# Gmer (Probable GDP-L-fucose synthase) in Drosophila melanogaster [Q9W1X8]

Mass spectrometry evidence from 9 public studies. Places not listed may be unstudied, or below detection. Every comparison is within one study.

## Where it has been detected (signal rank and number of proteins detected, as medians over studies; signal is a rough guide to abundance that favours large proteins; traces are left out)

- testis	no. 1200 of 5700 (1 study)
- preblastoderm embryo extract	no. 960 of 2500 (1 study)
- embryo	no. 910 of 1600 (1 study)
- S2R+ cells	no. 1700 of 4200 (1 study)
- prepupa	no. 2300 of 6900 (1 study)
- larva	no. 2300 of 5100 (2 studies, 2000 to 2600)
- midgut	no. 1700 of 2400 (1 study)
- head	no. 3100 of 5800 (2 studies, 2900 to 3200)